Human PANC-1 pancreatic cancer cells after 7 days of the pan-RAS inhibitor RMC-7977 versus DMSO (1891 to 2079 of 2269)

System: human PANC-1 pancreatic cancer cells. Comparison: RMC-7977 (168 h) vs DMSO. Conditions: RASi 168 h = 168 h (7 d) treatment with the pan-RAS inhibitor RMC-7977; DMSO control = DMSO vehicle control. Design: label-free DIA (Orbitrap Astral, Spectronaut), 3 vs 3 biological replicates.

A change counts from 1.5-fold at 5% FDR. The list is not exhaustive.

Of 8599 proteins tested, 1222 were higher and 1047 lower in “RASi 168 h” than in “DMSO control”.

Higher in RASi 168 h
- REXO2 Oligoribonuclease, mitochondrial | 1.6×, 3/3 agree
- SERINC1 Serine incorporator 1 | 1.6×, 3/3 agree
- HSDL2 Hydroxysteroid dehydrogenase-like protein 2 | 1.6×, 3/3 agree
- SDF2 Stromal cell-derived factor 2 | 1.6×, 3/3 agree
- KCTD14 BTB/POZ domain-containing protein KCTD14 | 1.6×, 3/3 agree
- C19orf12 Protein C19orf12 | 1.6×, 3/3 agree
- RIPK1 Receptor-interacting serine/threonine-protein kinase 1 | 1.6×, 3/3 agree
- PGM1 Phosphoglucomutase-1 | 1.6×, 3/3 agree
- TNFAIP8 Tumor necrosis factor alpha-induced protein 8 | 1.6×, 3/3 agree
- ABCC1 Multidrug resistance-associated protein 1 | 1.6×, 3/3 agree
- CPM Carboxypeptidase M | 1.6×, 3/3 agree
- FKBP1A Peptidyl-prolyl cis-trans isomerase FKBP1A | 1.6×, 3/3 agree
- MFF Mitochondrial fission factor | 1.6×, 3/3 agree
- GLCCI1 Glucocorticoid-induced transcript 1 protein | 1.6×, 3/3 agree
- BCKDHB 2-oxoisovalerate dehydrogenase subunit beta, mitochondrial | 1.6×, 3/3 agree
- ATXN1 Ataxin-1 | 1.6×, 3/3 agree
- LMF1 Lipase maturation factor 1 | 1.6×, 3/3 agree
- CTSA Lysosomal protective protein | 1.6×, 3/3 agree
- SYNJ2BP Synaptojanin-2-binding protein | 1.6×, 3/3 agree
- MTMR10 Myotubularin-related protein 10 | 1.6×, 3/3 agree
- PPP1R9A Neurabin-1 | 1.6×, 3/3 agree
- FUCA1 Tissue alpha-L-fucosidase | 1.6×, 3/3 agree
- ATOX1 Copper transport protein ATOX1 | 1.6×, 3/3 agree
- FERMT1 Fermitin family homolog 1 | 1.6×, 3/3 agree
- PCBD2 Pterin-4-alpha-carbinolamine dehydratase 2 | 1.6×, 3/3 agree
- ETFDH Electron transfer flavoprotein-ubiquinone oxidoreductase, mitochondrial | 1.6×, 3/3 agree
- GNA13 Guanine nucleotide-binding protein subunit alpha-13 | 1.6×, 3/3 agree
- PARD6B Partitioning defective 6 homolog beta | 1.6×, 3/3 agree
- ACTN1 Alpha-actinin-1 | 1.6×, 3/3 agree
- OPA3 Optic atrophy 3 protein | 1.6×, 3/3 agree
- ORMDL2 ORM1-like protein 2 | 1.6×, 3/3 agree
- PLCG2 1-phosphatidylinositol 4,5-bisphosphate phosphodiesterase gamma-2 | 1.6×, 3/3 agree
- AGPAT2 1-acyl-sn-glycerol-3-phosphate acyltransferase beta | 1.6×, 3/3 agree
- PTTG1IP Pituitary tumor-transforming gene 1 protein-interacting protein | 1.6×, 3/3 agree
- Mgu Uroporphyrinogen-III synthase | 1.6×, 3/3 agree
- TBCE Tubulin-specific chaperone E | 1.6×, 3/3 agree
- PTRHD1 Putative peptidyl-tRNA hydrolase PTRHD1 | 1.6×, 3/3 agree
- YBX2 Y-box-binding protein 2 | 1.6×, 3/3 agree
- TMEM63B Mechanosensitive cation channel TMEM63B | 1.6×, 3/3 agree
- CALCOCO2 Calcium-binding and coiled-coil domain-containing protein 2 | 1.6×, 3/3 agree
- EPHB3 Ephrin type-B receptor 3 | 1.6×, 3/3 agree
- LRRC1 Leucine-rich repeat-containing protein 1 | 1.6×, 3/3 agree
- NDUFA12 NADH dehydrogenase [ubiquinone] 1 alpha subcomplex subunit 12 | 1.6×, 3/3 agree
- YES1 Tyrosine-protein kinase Yes | 1.6×, 3/3 agree
- CNPY3 Protein canopy homolog 3 | 1.6×, 3/3 agree
- SLC25A5 ADP/ATP translocase 2 | 1.6×, 3/3 agree
- VKORC1 Vitamin K epoxide reductase complex subunit 1 | 1.6×, 3/3 agree
- TYMP Thymidine phosphorylase | 1.6×, 3/3 agree
- VMA12 Vacuolar ATPase assembly protein VMA12 | 1.6×, 3/3 agree
- MTCH2 Mitochondrial carrier homolog 2 | 1.6×, 3/3 agree
- MGAT2 Alpha-1,6-mannosyl-glycoprotein 2-beta-N-acetylglucosaminyltransferase | 1.6×, 3/3 agree
- PPME1 Protein phosphatase methylesterase 1 | 1.6×, 3/3 agree
- PRXL2C Peroxiredoxin-like 2C | 1.6×, 3/3 agree
- SNX21 Sorting nexin-21 | 1.6×, 3/3 agree
- CAPN1 Calpain-1 catalytic subunit | 1.6×, 3/3 agree
- GLUL Glutamine synthetase | 1.6×, 3/3 agree
- GALT Galactose-1-phosphate uridylyltransferase | 1.6×, 3/3 agree
- UQCRFS1 Cytochrome b-c1 complex subunit Rieske, mitochondrial | 1.6×, 3/3 agree
- VGLL4 Transcription cofactor vestigial-like protein 4 | 1.6×, 3/3 agree
- FKBP14 Peptidyl-prolyl cis-trans isomerase FKBP14 | 1.6×, 3/3 agree
- AMDHD2 N-acetylglucosamine-6-phosphate deacetylase | 1.6×, 3/3 agree
- MTCH1 Mitochondrial carrier homolog 1 | 1.6×, 3/3 agree
- HMGN5 High mobility group nucleosome-binding domain-containing protein 5 | 1.6×, 3/3 agree
- NT5DC3 5'-nucleotidase domain-containing protein 3 | 1.6×, 3/3 agree
- MMAA Methylmalonic aciduria type A protein, mitochondrial | 1.6×, 3/3 agree
- DLD Dihydrolipoyl dehydrogenase, mitochondrial | 1.6×, 3/3 agree
- DPYSL2 Dihydropyrimidinase-related protein 2 | 1.6×, 3/3 agree
- OGDH 2-oxoglutarate dehydrogenase complex component E1 | 1.6×, 3/3 agree
- RNLS Renalase | 1.6×, 3/3 agree
- RHEB GTP-binding protein Rheb | 1.6×, 3/3 agree
- GNG12 Guanine nucleotide-binding protein G(I)/G(S)/G(O) subunit gamma-12 | 1.6×, 3/3 agree
- KYAT3 Kynurenine--oxoglutarate transaminase 3 | 1.6×, 3/3 agree
- TDRKH Tudor and KH domain-containing protein | 1.6×, 3/3 agree
- DCBLD2 Discoidin, CUB and LCCL domain-containing protein 2 | 1.6×, 3/3 agree
- DOP1B Protein DOP1B | 1.6×, 3/3 agree
- NACA Nascent polypeptide-associated complex subunit alpha, muscle-specific form | 1.6×, 3/3 agree
- ATP7A Copper-transporting ATPase 1 | 1.6×, 3/3 agree
- WWTR1 WW domain-containing transcription regulator protein 1 | 1.6×, 3/3 agree
- PLS3 Plastin-3 | 1.6×, 3/3 agree
- LPCAT3 Lysophospholipid acyltransferase 5 | 1.6×, 3/3 agree
- ACO1 Cytoplasmic aconitate hydratase | 1.6×, 3/3 agree
- DHTKD1 2-oxoadipate dehydrogenase complex component E1 | 1.6×, 3/3 agree
- HPCAL1 Hippocalcin-like protein 1 | 1.6×, 3/3 agree
- WDR37 WD repeat-containing protein 37 | 1.6×, 3/3 agree
- ACLY ATP-citrate synthase | 1.6×, 3/3 agree
- MYL12B/MYL12A Myosin regulatory light chain 12B | 1.6×, 3/3 agree
- MFSD8 Major facilitator superfamily domain-containing protein 8 | 1.6×, 3/3 agree
- SERPINB6 Serpin B6 | 1.6×, 3/3 agree
- CCPG1 Cell cycle progression protein 1 | 1.6×, 3/3 agree
- APMAP Adipocyte plasma membrane-associated protein | 1.6×, 3/3 agree
- SNX27 Sorting nexin-27 | 1.6×, 3/3 agree
- ATP5F1E/ATP5F1EP2 ATP synthase F(1) complex subunit epsilon, mitochondrial | 1.6×, 3/3 agree
- ACP2 Lysosomal acid phosphatase | 1.6×, 3/3 agree
- ITM2C Integral membrane protein 2C | 1.6×, 3/3 agree
- GNAS Guanine nucleotide-binding protein G(s) subunit alpha isoforms short | 1.6×, 3/3 agree

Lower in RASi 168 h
- HSP90AB4P Putative heat shock protein HSP 90-beta 4 | 1.6×, 3/3 agree
- TOP3A DNA topoisomerase 3-alpha | 1.6×, 3/3 agree
- ASNSD1 Asparagine synthetase domain-containing protein 1 | 1.6×, 3/3 agree
- DDR1 Epithelial discoidin domain-containing receptor 1 | 1.6×, 3/3 agree
- EAF1 ELL-associated factor 1 | 1.6×, 3/3 agree
- NOL8 Nucleolar protein 8 | 1.6×, 3/3 agree
- RAB39A Ras-related protein Rab-39A | 1.6×, 3/3 agree
- NKAPD1 Uncharacterized protein NKAPD1 | 1.6×, 3/3 agree
- INO80C INO80 complex subunit C | 1.6×, 3/3 agree
- AAMP Angio-associated migratory cell protein | 1.6×, 3/3 agree
- TRDMT1 tRNA (cytosine(38)-C(5))-methyltransferase | 1.6×, 3/3 agree
- BACC1 BPTF-associated chromatin complex component 1 | 1.6×, 3/3 agree
- VRK3 Serine/threonine-protein kinase VRK3 | 1.6×, 3/3 agree
- SENP3 Sentrin-specific protease 3 | 1.5×, 3/3 agree
- H1-10 Histone H1.10 | 1.5×, 3/3 agree
- MTA2 Metastasis-associated protein MTA2 | 1.5×, 3/3 agree
- PARN Poly(A)-specific ribonuclease PARN | 1.5×, 3/3 agree
- RSL1D1 Ribosomal L1 domain-containing protein 1 | 1.5×, 3/3 agree
- GGA1 ADP-ribosylation factor-binding protein GGA1 | 1.5×, 3/3 agree
- JADE2 E3 ubiquitin-protein ligase Jade-2 | 1.5×, 3/3 agree
- EIF1 Eukaryotic translation initiation factor 1 | 1.5×, 3/3 agree
- PFKFB3 6-phosphofructo-2-kinase/fructose-2,6-bisphosphatase 3 | 1.5×, 3/3 agree
- STAMBPL1 AMSH-like protease | 1.5×, 3/3 agree
- DDX50 ATP-dependent RNA helicase DDX50 | 1.5×, 3/3 agree
- WDR43 WD repeat-containing protein 43 | 1.5×, 3/3 agree
- ZNF48 Zinc finger protein 48 | 1.5×, 3/3 agree
- ASB1 Ankyrin repeat and SOCS box protein 1 | 1.5×, 3/3 agree
- BCL9L B-cell CLL/lymphoma 9-like protein | 1.5×, 3/3 agree
- CGGBP1 CGG triplet repeat-binding protein 1 | 1.5×, 3/3 agree
- TWNK Twinkle mtDNA helicase | 1.5×, 3/3 agree
- CUEDC2 CUE domain-containing protein 2 | 1.5×, 3/3 agree
- ZBTB21 Zinc finger and BTB domain-containing protein 21 | 1.5×, 3/3 agree
- MBD4 Methyl-CpG-binding domain protein 4 | 1.5×, 3/3 agree
- C18orf21 UPF0711 protein C18orf21 | 1.5×, 3/3 agree
- KAT7 Histone acetyltransferase KAT7 | 1.5×, 3/3 agree
- UTP11 Probable U3 small nucleolar RNA-associated protein 11 | 1.5×, 3/3 agree
- SHROOM1 Protein Shroom1 | 1.5×, 3/3 agree
- UTP4 U3 small nucleolar RNA-associated protein 4 homolog | 1.5×, 3/3 agree
- SCML2 Sex comb on midleg-like protein 2 | 1.5×, 3/3 agree
- FABP5 Fatty acid-binding protein 5 | 1.5×, 3/3 agree
- DDX59 Probable ATP-dependent RNA helicase DDX59 | 1.5×, 3/3 agree
- CCDC9B Coiled-coil domain-containing protein 9B | 1.5×, 3/3 agree
- NPAT Protein NPAT | 1.5×, 3/3 agree
- AMMECR1L AMMECR1-like protein | 1.5×, 3/3 agree
- CCN1 CCN family member 1 | 1.5×, 3/3 agree
- INTS8 Integrator complex subunit 8 | 1.5×, 3/3 agree
- MAP3K4 Mitogen-activated protein kinase kinase kinase 4 | 1.5×, 3/3 agree
- ITPRIP Inositol 1,4,5-trisphosphate receptor-interacting protein | 1.5×, 3/3 agree
- ZNF354A Zinc finger protein 354A | 1.5×, 3/3 agree
- JAG1 Protein jagged-1 | 1.5×, 3/3 agree
- LRCH4 Leucine-rich repeat and calponin homology domain-containing protein 4 | 1.5×, 3/3 agree
- SNAPC2 snRNA-activating protein complex subunit 2 | 1.5×, 3/3 agree
- UTP25 U3 small nucleolar RNA-associated protein 25 homolog | 1.5×, 3/3 agree
- RIOK2 Serine/threonine-protein kinase RIO2 | 1.5×, 3/3 agree
- CUSTOS Protein CUSTOS | 1.5×, 3/3 agree
- ITPRID2 Protein ITPRID2 | 1.5×, 3/3 agree
- SMG7 Nonsense-mediated mRNA decay factor SMG7 | 1.5×, 3/3 agree
- PTK2 Focal adhesion kinase 1 | 1.5×, 3/3 agree
- PPAN Suppressor of SWI4 1 homolog | 1.5×, 3/3 agree
- NUP35 Nucleoporin NUP35 | 1.5×, 3/3 agree
- C19orf47 Uncharacterized protein C19orf47 | 1.5×, 3/3 agree
- MAGOH Protein mago nashi homolog | 1.5×, 3/3 agree
- GNL3 Guanine nucleotide-binding protein-like 3 | 1.5×, 3/3 agree
- ZNF654 Zinc finger protein 654 | 1.5×, 3/3 agree
- WRAP53 Telomerase Cajal body protein 1 | 1.5×, 3/3 agree
- GALNT10 Polypeptide N-acetylgalactosaminyltransferase 10 | 1.5×, 3/3 agree
- NSUN6 tRNA (cytosine(72)-C(5))-methyltransferase NSUN6 | 1.5×, 3/3 agree
- COL7A1 Collagen alpha-1(VII) chain | 1.5×, 3/3 agree
- PPIL2 RING-type E3 ubiquitin-protein ligase PPIL2 | 1.5×, 3/3 agree
- DNAAF2 Protein kintoun | 1.5×, 3/3 agree
- RBM6 RNA-binding protein 6 | 1.5×, 3/3 agree
- CFAP97 Cilia- and flagella-associated protein 97 | 1.5×, 3/3 agree
- SART1 U4/U6.U5 tri-snRNP-associated protein 1 | 1.5×, 3/3 agree
- PPP4R3B Serine/threonine-protein phosphatase 4 regulatory subunit 3B | 1.5×, 3/3 agree
- IRAK2 Interleukin-1 receptor-associated kinase-like 2 | 1.5×, 3/3 agree
- ZNRD2 Protein ZNRD2 | 1.5×, 3/3 agree
- RC3H1 Roquin-1 | 1.5×, 3/3 agree
- PRDM10 PR domain zinc finger protein 10 | 1.5×, 3/3 agree
- MTFR2 Mitochondrial fission regulator 2 | 1.5×, 3/3 agree
- S100P Protein S100-P | 1.5×, 3/3 agree
- RBM42 RNA-binding protein 42 | 1.5×, 3/3 agree
- POGK Pogo transposable element with KRAB domain | 1.5×, 3/3 agree
- TRMT2A tRNA (uracil-5-)-methyltransferase homolog A | 1.5×, 3/3 agree
- DNAJC21 DnaJ homolog subfamily C member 21 | 1.5×, 3/3 agree
- COL2A1 Collagen alpha-1(II) chain | 1.5×, 3/3 agree
- MAP4K3 Mitogen-activated protein kinase kinase kinase kinase 3 | 1.5×, 3/3 agree
- ZNF845 Zinc finger protein 845 | 1.5×, 3/3 agree
- CWF19L1 CWF19-like protein 1 | 1.5×, 3/3 agree
- S100PBP S100P-binding protein | 1.5×, 3/3 agree
- RPUSD1 RNA pseudouridylate synthase domain-containing protein 1 | 1.5×, 3/3 agree
- HAT1 Histone acetyltransferase type B catalytic subunit | 1.5×, 3/3 agree
- MSRA Mitochondrial peptide methionine sulfoxide reductase | 1.5×, 3/3 agree
- ELOA Elongin-A | 1.5×, 3/3 agree
- USP16 Ubiquitin carboxyl-terminal hydrolase 16 | 1.5×, 3/3 agree